**Synechocystis sp. PCC 6803 immobilized in alginate films: day 14 versus day 1 (1 to 269 of 809)**

The model cyanobacterium Synechocystis sp. PCC 6803 was entrapped in thin calcium-alginate hydrogel films and kept in BG-11 medium at 30 °C under continuous light with 3% CO2. Cells were recovered by dissolving the alginate in EDTA after 1 and 14 days. Such films are studied as photosynthetic living materials that need to stay active for long periods.

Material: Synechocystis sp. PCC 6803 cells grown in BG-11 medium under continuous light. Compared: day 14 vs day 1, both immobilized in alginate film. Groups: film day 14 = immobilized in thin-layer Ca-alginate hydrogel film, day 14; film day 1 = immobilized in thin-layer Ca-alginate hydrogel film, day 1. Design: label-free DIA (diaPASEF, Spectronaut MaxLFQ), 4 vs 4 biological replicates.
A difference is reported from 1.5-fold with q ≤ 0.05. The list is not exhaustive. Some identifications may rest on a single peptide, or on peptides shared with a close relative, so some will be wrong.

Of 2994 proteins compared, 402 were higher and 407 lower in “film day 14” than in “film day 1”.

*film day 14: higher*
Symbol	Protein	Fold change	Consistent replicates
sll1552	Sll1552 protein	27x	4/4
slr1544	Slr1544 protein	18x	4/4
kdpC	Potassium-transporting ATPase KdpC subunit	17x	4/4
kdpA	Potassium-transporting ATPase potassium-binding subunit	16x	4/4
kdpB	Potassium-transporting ATPase ATP-binding subunit	14x	4/4
pstB3	Phosphate import ATP-binding protein PstB 3	14x	4/4
cysR	Regulatory protein CysR homolog	12x	4/4
pstB1	Phosphate import ATP-binding protein PstB 1	10x	4/4
hliC	High light-inducible protein HliC	9.9x	4/4
slr0957	Slr0957 protein	9.5x	4/4
kdpD	Putative sensor protein KdpD	9.4x	4/4
pstA	Phosphate transport system permease protein PstA	8.9x	4/4
sphX	Protein SphX	8.7x	4/4
pstC	Phosphate transport system permease protein	8.5x	4/4
pstB2	Phosphate import ATP-binding protein PstB 2	7.9x	4/4
phaP	Phasin PhaP	7.4x	4/4
sll6053	Sll6053 protein	7.4x	4/4
sll6054	Sll6054 protein	5.9x	4/4
slr1119	Slr1119 protein	5.8x	4/4
sbpA	Sulfate-binding protein	5.3x	4/4
sll6055	Sll6055 protein	5.2x	4/4
slr5073	Uncharacterized protein	5.1x	4/4
hsp17	16.6 kDa small heat shock protein, molecular chaperon	5x	4/4
ssl3382	Ssl3382 protein	4x	4/4
sll5123	Sll5123 protein	3.9x	4/4
pstS	Phosphate-binding protein	3.9x	4/4
rpoE	RNA polymerase sigma-E factor	3.8x	4/4
sll1251	Sll1251 protein	3.7x	4/4
sll1723	Sll1723 protein	3.5x	4/4
sll6052	Sll6052 protein	3.4x	4/4
sll0740	Sll0740 protein	3.4x	4/4
ssr2422	Thylakoid membrane protein ssr2422	3.4x	4/4
slr0581	Slr0581 protein	3.4x	4/4
slr0292	Slr0292 protein	3.4x	4/4
slr0081	Sensory transduction protein RegX3	3.3x	4/4
sll1163	Sll1163 protein	3.3x	4/4
sll1161	Adenylate cyclase	3.1x	4/4
ppk	Polyphosphate kinase	3.1x	4/4
slr1258	Slr1258 protein	3x	4/4
sll0205	Sll0205 protein	3x	4/4
petJ	Cytochrome c6	3x	4/4
slr1747	Slr1747 protein	3x	4/4
sll5036	Sulfide-quinone reductase	2.9x	4/4
sll1863	Sll1863 protein	2.9x	4/4
slr2045	Uncharacterized membrane protein slr2045	2.8x	2/2
slr7102	Slr7102 protein	2.8x	4/4
sll2015	Sll2015 protein	2.8x	4/4
slr2010	Slr2010 protein	2.8x	4/4
sll0261	Potassium channel	2.8x	4/4
sll0944	Uncharacterized protein sll0944	2.8x	4/4
slr0498	Slr0498 protein	2.8x	4/4
yefA	GDP-mannose 4,6-dehydratase	2.8x	4/4
slr5087	Slr5087 protein	2.8x	4/4
sll5002	DUF4177 domain-containing protein	2.8x	4/4
icsA	LPS glycosyltransferase IcsA	2.7x	4/4
sll0995	Sll0995 protein	2.7x	4/4
sll0783	Sll0783 protein	2.7x	4/4
slr1612	Slr1612 protein	2.7x	4/4
slr1812	Slr1812 protein	2.6x	4/4
slr2127	Slr2127 protein	2.6x	4/4
sll1160	Sll1160 protein	2.6x	4/4
sll0230	UPF0045 protein sll0230	2.6x	4/4
slr1115	Slr1115 protein	2.6x	4/4
sll0167	Sll0167 protein	2.6x	4/4
sll1675	Sll1675 protein	2.6x	4/4
slr0885	Slr0885 protein	2.6x	4/4
slr1084	Slr1084 protein	2.6x	4/4
slr1739	Photosystem II reaction center Psb28 protein	2.6x	4/4
pta	Phosphate acetyltransferase	2.5x	4/4
slr2078	Slr2078 protein	2.5x	4/4
sll1725	ABC transporter	2.5x	4/4
slr1079	Slr1079 protein	2.5x	4/4
slr1444	Slr1444 protein	2.5x	4/4
slr0106	Slr0106 protein	2.5x	4/4
sll0843	Sll0843 protein	2.5x	4/4
sll0540	Sll0540 protein	2.5x	4/4
sll1620	Sll1620 protein	2.4x	4/4
sll0654	Alkaline phosphatase	2.4x	4/4
slr1114	Slr1114 protein	2.4x	4/4
cydA	Cytochrome oxidase d subunit I	2.4x	4/4
sll1355	Sll1355 protein	2.4x	4/4
slr0801	Slr0801 protein	2.4x	4/4
sll0142	Cation or drug efflux system protein	2.4x	4/4
sll1291	PatA subfamily	2.4x	4/4
ziaA	Zinc exporter	2.4x	4/4
slr1076	Slr1076 protein	2.4x	4/4
sll0733	Sll0733 protein	2.4x	4/4
slr0453	Probable phosphoketolase	2.3x	4/4
sll1388	Universal stress protein Sll1388	2.3x	4/4
slr1300	Uncharacterized protein slr1300	2.3x	4/4
slr1083	Slr1083 protein	2.3x	4/4
slr1232	Slr1232 protein	2.3x	4/4
slr0967	Slr0967 protein	2.3x	4/4
slr0271	Uncharacterized protein slr0271	2.3x	3/3
slr0439	Slr0439 protein	2.2x	4/4
sll1862	Sll1862 protein	2.2x	4/4
ssl2420	Ssl2420 protein	2.2x	4/4
slr1077	Slr1077 protein	2.2x	4/4
cbiT	Precorrin decarbocylase	2.2x	4/4
sll1938	Sll1938 protein	2.2x	4/4
sll1825	Aklaviketone reductase	2.2x	4/4
sll1334	histidine kinase	2.2x	4/4
slr0286	Slr0286 protein	2.2x	4/4
menA	2-carboxy-1,4-naphthoquinone phytyltransferase	2.2x	4/4
slr5119	Slr5119 protein	2.2x	4/4
ssr5009	Uncharacterized protein	2.2x	4/4
slr5082	Slr5082 protein	2.2x	4/4
sll1891	Sll1891 protein	2.2x	4/4
abfB	Arabinofuranosidase	2.2x	4/4
rfbF	Alpha-D-glucose-1-phosphate cytidylyltransferase	2.2x	4/4
slr0607	Slr0607 protein	2.2x	4/4
sll1483	Protein sll1483	2.2x	4/4
sll7047	Sll7047 protein	2.2x	4/4
sll0723	Sll0723 protein	2.2x	4/4
sll1660	Sll1660 protein	2.2x	4/4
sll0846	Sll0846 protein	2.2x	4/4
sll1106	Sll1106 protein	2.2x	4/4
sll0595	Sll0595 protein	2.2x	4/4
slr1971	Slr1971 protein	2.1x	4/4
slr0313	Slr0313 protein	2.1x	4/4
yoeB	Toxin YoeB	2.1x	4/4
sll5080	Non-heme chloroperoxidase	2.1x	4/4
slr5118	Slr5118 protein	2.1x	4/4
slr1951	Slr1951 protein	2.1x	4/4
slr1670	Slr1670 protein	2.1x	4/4
tmk	Thymidylate kinase	2.1x	4/4
slr1913	Slr1913 protein	2.1x	4/4
sll0992	S-formylglutathione hydrolase	2.1x	4/4
slr1290	Uncharacterized protein slr1290	2.1x	4/4
slr5088	Slr5088 protein	2.1x	4/4
slr1771	Slr1771 protein	2.1x	4/4
slr0184	Slr0184 protein	2.1x	4/4
norB	Cytochrome b subunit of nitric oxide reductase	2.1x	4/4
slr1095	Slr1095 protein	2.1x	4/4

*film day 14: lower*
Gene	Name	Fold change	Consistent replicates
slr1485	Slr1485 protein	20x	4/4
slr6042	Slr6042 protein	16x	4/4
sll1405	Sll1405 protein	10x	3/3
slr6043	Slr6043 protein	7.4x	4/4
slr1484	Slr1484 protein	7.2x	4/4
sll0478	Sll0478 protein	6.7x	4/4
sll1378	Sll1378 protein	6.5x	4/4
desD	sn-1 linoleoyl-lipid 6-desaturase	5.9x	4/4
murI	Glutamate racemase	5.8x	4/4
mltA	peptidoglycan lytic exotransglycosylase	5.8x	4/4
cmpC	Bicarbonate transport ATP-binding protein CmpC	5.5x	4/4
cmpB	Bicarbonate transport system permease protein CmpB	5.4x	4/4
ycf35	Ycf35	5.2x	4/4
slr0514	Slr0514 protein	5.1x	4/4
cmpD	Bicarbonate transport ATP-binding protein CmpD	5.1x	4/4
slr1431	Slr1431 protein	4.7x	4/4
fecD	Iron(III) dicitrate transport system permease protein FecD	4.6x	3/3
spoIID	Sporulation protein SpoIID	4.5x	4/4
sll1549	Sll1549 protein	4.5x	4/4
sll0477	Putative biopolymer transport protein ExbB-like 1	4.4x	4/4
ssl1263	Ssl1263 protein	4.4x	4/4
slr1576	Slr1576 protein	4.3x	4/4
slr1187	Slr1187 protein	4.2x	4/4
fecE	Iron(III) dicitrate transport system permease protein FecE	4.1x	4/4
sll8018	Sll8018 protein	4.1x	2/2
sll0183	Sll0183 protein	3.8x	4/4
sll1878	ABC transporter	3.8x	4/4
slr1436	Slr1436 protein	3.8x	4/4
rpsS	Small ribosomal subunit protein uS19	3.7x	4/4
sll1084	Sll1084 protein	3.7x	4/4
desC	sn-1 stearoyl-lipid 9-desaturase	3.7x	4/4
slr5111	Uncharacterized protein	3.7x	4/4
cbaB	3-chlorobenzoate-3,4-dioxygenase	3.6x	4/4
slr1930	Slr1930 protein	3.6x	4/4
slr0121	Slr0121 protein	3.6x	4/4
sll0702	Sll0702 protein	3.5x	4/4
slr1923	Slr1923 protein	3.5x	4/4
ssl3383	Ssl3383 protein	3.4x	4/4
chlN	Light-independent protochlorophyllide reductase subunit N	3.4x	4/4
slr0006	L-threonylcarbamoyladenylate synthase	3.3x	4/4
lytR	Membrane bound protein LytR	3.3x	4/4
sll0371	Sll0371 protein	3.3x	4/4
slr1928	Slr1928 protein	3.3x	4/4
slr1931	Slr1931 protein	3.2x	4/4
slr1282	Transposase	3.2x	4/4
desA	sn-1 oleoyl-lipid 12-desaturase	3.2x	4/4
slr5126	Uncharacterized protein	3.1x	4/4
sll7029	Sll7029 protein	3x	4/4
slr1638	Slr1638 protein	3x	4/4
sll1344	Sll1344 protein	3x	4/4
acsF1	Magnesium-protoporphyrin IX monomethyl ester [oxidative] cyclase 1	2.9x	4/4
slr1929	Slr1929 protein	2.9x	4/4
sll0513	Sll0513 protein	2.9x	4/4
dus1	Probable tRNA-dihydrouridine synthase 1	2.9x	4/4
slr1674	Slr1674 protein	2.9x	4/4
frp	Fluorescence recovery protein	2.9x	4/4
nlpD	Lipoprotein NlpD	2.9x	4/4
sll7070	Holin	2.9x	4/4
sll0382	Sll0382 protein	2.9x	4/4
sll1527	Sll1527 protein	2.9x	4/4
ndhD3	NADH dehydrogenase subunit 4	2.8x	4/4
ctpB	Carboxyl-terminal-processing protease	2.8x	4/4
slr2118	Slr2118 protein	2.8x	4/4
chlL	Light-independent protochlorophyllide reductase iron-sulfur ATP-binding protein	2.8x	4/4
sll0254	Sll0254 protein	2.8x	4/4
chlP	Geranylgeranyl diphosphate reductase	2.8x	4/4
sll0789	OmpR subfamily	2.8x	4/4
slr0937	Slr0937 protein	2.8x	4/4
ssr2554	Ssr2554 protein	2.8x	4/4
alr	Alanine racemase	2.8x	4/4
petF	Ferredoxin	2.7x	4/4
ssr1256	Ssr1256 protein	2.7x	4/4
sll0931	Sll0931 protein	2.6x	4/4
sll1765	Sll1765 protein	2.6x	4/4
sll1131	Sll1131 protein	2.6x	4/4
sll0177	Sll0177 protein	2.6x	4/4
gloB	Hydroxyacylglutathione hydrolase	2.6x	4/4
slr1668	Slr1668 protein	2.6x	4/4
sll1507	Sll1507 protein	2.6x	4/4
ssr3189	Ssr3189 protein	2.6x	4/4
truA	tRNA pseudouridine synthase A	2.6x	4/4
sll1751	Sll1751 protein	2.6x	4/4
comEc	ComE	2.5x	4/4
sepF	Cell division protein SepF	2.5x	4/4
bioB	Biotin synthase	2.5x	4/4
slr1924	D-alanyl-D-alanine carboxypeptidase	2.5x	4/4
sll1503	Sll1503 protein	2.5x	4/4
slr1472	Slr1472 protein	2.5x	4/4
slr0384	Slr0384 protein	2.5x	4/4
miaB	tRNA-2-methylthio-N(6)-dimethylallyladenosine synthase	2.5x	4/4
slr6040	Two-component response regulator	2.5x	4/4
slr2052	Slr2052 protein	2.4x	4/4
acsF2	Magnesium-protoporphyrin IX monomethyl ester [oxidative] cyclase 2	2.4x	4/4
murC	UDP-N-acetylmuramate--L-alanine ligase	2.4x	4/4
sll1005	Regulatory protein for beta-lactamase	2.4x	4/4
sll0543	Sll0543 protein	2.4x	4/4
sll0252	Sll0252 protein	2.4x	4/4
slr1956	Slr1956 protein	2.4x	4/4
slr2048	Slr2048 protein	2.4x	4/4
gdmH	Guanidine hydrolase	2.4x	4/4
mutS2	Endonuclease MutS2	2.4x	4/4
infA	Translation initiation factor IF-1	2.4x	4/4
sll1068	Sll1068 protein	2.3x	4/4
slr6107	Slr6107 protein	2.3x	4/4
slr1708	Lysostaphin	2.3x	4/4
sll0761	Sll0761 protein	2.3x	4/4
rpsT	Small ribosomal subunit protein bS20	2.3x	4/4
slr1513	Membrane-associated protein slr1513	2.3x	4/4
slr0912	Slr0912 protein	2.3x	4/4
sll1359	Sll1359 protein	2.3x	4/4
slr1488	ABC transporter	2.3x	4/4
ddl	D-alanine--D-alanine ligase	2.3x	4/4
narB	Nitrate reductase	2.3x	4/4
sll0788	Sll0788 protein	2.2x	4/4
psr	Regulation of penicillin binding protein 5 production	2.2x	4/4
slr0023	Slr0023 protein	2.2x	4/4
futA1	Iron uptake protein A1	2.2x	4/4
sll1734	Sll1734 protein	2.2x	4/4
hisI	Histidine biosynthesis bifunctional protein HisIE	2.2x	4/4
lipA2	Lipoyl synthase 2	2.2x	4/4
slr1507	Slr1507 protein	2.2x	4/4
sll0328	Sll0328 protein	2.2x	3/3
slr0586	Slr0586 protein	2.2x	4/4
slr0294	Slr0294 protein	2.2x	4/4
rplF	Large ribosomal subunit protein uL6	2.2x	4/4
chlD	Magnesium-chelatase subunit ChlD	2.2x	4/4
slr1815	Slr1815 protein	2.2x	4/4
ssl0242	Ssl0242 protein	2.2x	4/4
sll1280	Sll1280 protein	2.2x	4/4
slr7057	HNH nuclease domain-containing protein	2.2x	3/3
ghaB	Guanidine hydrolase-activating protein B	2.2x	4/4
murB	UDP-N-acetylenolpyruvoylglucosamine reductase	2.2x	4/4
ssr1041	Ssr1041 protein	2.1x	4/4
sll0555	Methionine aminopeptidase C	2.1x	4/4
sll1832	Sll1832 protein	2.1x	2/2

Proteins that cyanobacteria induce when nutrients run short rise over two weeks in the films. These include the Pst phosphate transporter and SphX, the Kdp potassium-uptake system and the sulfate-binding protein SbpA. Bicarbonate transporter subunits CmpB–D and the desaturase DesD fall, and a similar overall shift occurs in suspension cultures, so it reflects time in culture more than anything specific to the film.